Drosophila melanogaster p120ctn – Adherens junction protein p120

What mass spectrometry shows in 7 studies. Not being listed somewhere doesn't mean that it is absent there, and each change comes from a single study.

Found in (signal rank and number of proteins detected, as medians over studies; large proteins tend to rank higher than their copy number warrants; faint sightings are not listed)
- head [rank 1600 of 5300 (3 studies, 1300 to 2200)]
- prepupa [rank 2900 of 6900 (1 study)]
- larva [rank 2800 of 5000 (1 study)]
- testis [rank 3500 of 5700 (1 study)]

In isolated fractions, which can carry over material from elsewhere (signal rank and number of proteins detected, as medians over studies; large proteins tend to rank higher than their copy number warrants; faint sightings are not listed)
- S2 cells, lipid droplets [rank 1200 of 4100 (1 study)]

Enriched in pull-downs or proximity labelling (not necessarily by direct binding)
- anti-BRP immunoprecipitation vs IgG control — immunoprecipitates from synaptosome preparations of adult Drosophila melanogaster heads — 28-fold (n=4)